# Polr3e (DNA-directed RNA polymerase III subunit RPC5), Mus musculus

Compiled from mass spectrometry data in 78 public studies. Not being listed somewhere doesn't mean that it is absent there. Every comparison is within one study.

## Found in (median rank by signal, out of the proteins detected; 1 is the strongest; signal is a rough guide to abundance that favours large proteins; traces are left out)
B cells; rank 1600 of 6800 (2 studies, 1000 to 2200)
calvarial osteoblasts; rank 1600 of 4800 (1 study)
spermatocytes; rank 2300 of 7000 (1 study)
embryo head; rank 2900 of 7400 (1 study)
posterior presomitic mesoderm; rank 3000 of 7400 (1 study)
somites; rank 3000 of 7500 (1 study)
anterior presomitic mesoderm; rank 3100 of 7500 (1 study)
ML-1 cells; rank 3100 of 7000 (1 study)
blood progenitor cells; rank 3400 of 8300 (1 study)
activated CD4+ T cells; rank 2500 of 4400 (1 study)
activated B cells; rank 3300 of 7800 (2 studies, 3200 to 3400)
pluripotent stem cells; rank 3200 of 7000 (1 study)
immortalized bone marrow-derived macrophages; rank 2800 of 5100 (1 study)
embryonic stem cells; rank 3000 of 5700 (14 studies, middle half 2500 to 3500)
N9 microglia; rank 3200 of 6300 (1 study)
CD4+ T cells; rank 3500 of 7100 (2 studies, 3400 to 3600)
B16-F10 cells; rank 3500 of 7400 (1 study)
embryo; rank 3200 of 5700 (1 study)
spermatogonia; rank 3600 of 7300 (1 study)
retinal progenitor cells; rank 2900 of 4700 (1 study)
NSC-34 cells; rank 3400 of 6300 (1 study)
kidney; rank 4000 of 8600 (2 studies, 2700 to 5400)
round spermatids; rank 3700 of 7000 (1 study)
CD8+ T cells; rank 3700 of 7100 (5 studies, 3700 to 4000)
glomeruli; rank 4400 of 9700 (1 study)
immortalized macrophages; rank 3100 of 4900 (1 study)
MIN6 cells; rank 4100 of 8300 (1 study)
gastruloids; rank 3400 of 5500 (1 study)
CGR8 cells; rank 3600 of 6000 (1 study)
head; rank 3500 of 5800 (1 study)
stomach; rank 4000 of 7100 (1 study)
Th2 cells; rank 4100 of 7200 (1 study)
bone marrow; rank 3900 of 6200 (1 study)
brain; rank 4200 of 7400 (3 studies, 3200 to 6000)
hepatoma cells; rank 4700 of 8600 (1 study)
NIH-3T3 cells; rank 4100 of 6800 (1 study)
T cells; rank 3900 of 6100 (1 study)
primary neurons; rank 4900 of 9200 (1 study)
cortical neurons; rank 4200 of 6600 (2 studies, 2600 to 5900)
lung; rank 5000 of 9100 (3 studies, 700 to 5100)
cortical astrocytes; rank 4200 of 6500 (1 study)
testis; rank 4700 of 7800 (4 studies, 3600 to 5900)
lymph node T cells; rank 4500 of 7000 (1 study)
IMG microglial cells; rank 5000 of 8100 (1 study)
embryonic fibroblasts; rank 4600 of 6900 (7 studies, 3400 to 6100)
striatum; rank 5200 of 8800 (1 study)
microglia; rank 4800 of 7200 (2 studies, 4600 to 4900)
large intestine; rank 4800 of 7300 (1 study)
liver; rank 5800 of 11000 (1 study)
ovary; rank 5300 of 7900 (1 study)
spinal cord macrophages; rank 5800 of 8400 (1 study)

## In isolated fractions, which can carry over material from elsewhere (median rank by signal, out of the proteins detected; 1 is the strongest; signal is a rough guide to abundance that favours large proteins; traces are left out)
bone marrow, membranes; rank 1400 of 8900 (1 study)
embryonic stem cells, chromatin; rank 2200 of 7900 (1 study)

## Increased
activated vs naive [primary B cells from mouse lymph nodes]: 1.7-fold (n=3)
LPS and IL-4 (24 h) vs naive [CD19+ B cells sorted from lymph nodes of adult C57BL/6 mice]: 2.3-fold (n=3)
anti-CD40 + IL-4 (40 h) vs naive [B cells purified from lymph nodes of adult C57BL/6 mice]: 1.7-fold (n=3)
anti-IgM (40 h) vs naive [B cells purified from lymph nodes of adult C57BL/6 mice]: 1.9-fold (n=3)
anti-IgM + anti-CD40 (40 h) vs naive [B cells purified from lymph nodes of adult C57BL/6 mice]: 2.2-fold (n=3)
anti-IgM + anti-CD40 + IL-4 (40 h) vs naive [B cells purified from lymph nodes of adult C57BL/6 mice]: 2-fold (n=3)
anti-IgM + IL-4 (40 h) vs naive [B cells purified from lymph nodes of adult C57BL/6 mice]: 1.8-fold (n=3)
CRM12 C. rodentium-attached cells (6 dpi) vs uninfected [EpCAM+ colonic epithelial cells sorted from distal colon of C57BL/6 mice]: 1.3-fold (n=3)
2iL to serum/LIF for 3 days vs 2iL [mouse E14Tg2a embryonic stem cells]: 1.7-fold (n=3)

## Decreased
Pam3CSK4 priming then transfected Kdo2-lipid A vs untreated [immortalized bone-marrow-derived macrophages from mice]: quantified only in Untreated (n=3)
Pam3CSK4 priming then transfected lipid IVa vs untreated [immortalized bone-marrow-derived macrophages from mice]: quantified only in Untreated (n=3)
IgE and IL-33 vs untreated [cultured primary mouse mast cells]: 1.6-fold (n=4)
postnatal day 15 vs day 10 [oocytes isolated from mouse ovaries]: quantified only in P10 (n=6)
zygotene vs leptotene spermatocytes [sorted male germ cells from mouse testis]: 1.7-fold (n=3)

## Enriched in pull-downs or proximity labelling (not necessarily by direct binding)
poly(A:U) vs poly(U) [nucleic acid affinity pull-downs from lysates of mouse RAW 264.7 macrophages]: quantified only in poly(A:U) (n=4)

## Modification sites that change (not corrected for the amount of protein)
S161 phosphorylation (Q9CZT4): JAK2 V617F vs wild-type JAK2, both untreated [mouse Ba/F3 pro-B cells expressing JAK2]: 1.7-fold lower (n=4)
S161 phosphorylation (Q9CZT4): 72 h of epiblast-like cell induction vs untreated [mouse embryonic stem cells (E14TG2a) differentiated towards epiblast-like cells]: 2.5-fold higher (n=4)
S162 phosphorylation (Q9CZT4): JAK2 V617F vs wild-type JAK2, both untreated [mouse Ba/F3 pro-B cells expressing JAK2]: quantified only in WT untreated (n=4)